**Sus scrofa Membrane magnesium transporter (MMGT1) [A0A4X1SE98]**

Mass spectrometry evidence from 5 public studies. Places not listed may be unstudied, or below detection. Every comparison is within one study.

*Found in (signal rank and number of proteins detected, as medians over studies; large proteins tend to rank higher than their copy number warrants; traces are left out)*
anterior pituitary cells [rank 2700 of 6400 (1 study)]
pancreatic ductal organoids [rank 4200 of 8300 (1 study)]
right ventricle [rank 3400 of 5000 (1 study)]
liver [rank 3800 of 5600 (1 study)]
pancreas [rank 4400 of 6900 (1 study)]